Danio rerio Small ribosomal subunit protein uS11m (mrps11)

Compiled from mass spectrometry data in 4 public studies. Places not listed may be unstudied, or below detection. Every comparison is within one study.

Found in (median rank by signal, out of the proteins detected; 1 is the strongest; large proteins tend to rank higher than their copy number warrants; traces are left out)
- larval trunk; rank 1200 of 5700 (1 study)
- liver; rank 2200 of 5200 (1 study)
- PAC2 cells; rank 3600 of 6400 (1 study)
- larva; rank 3800 of 6000 (1 study)

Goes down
- zebrafish PAC2 embryonic cell line cultured cells; day 28 (late stationary phase) vs day 4 (early exponential phase): 1.6x (n=3)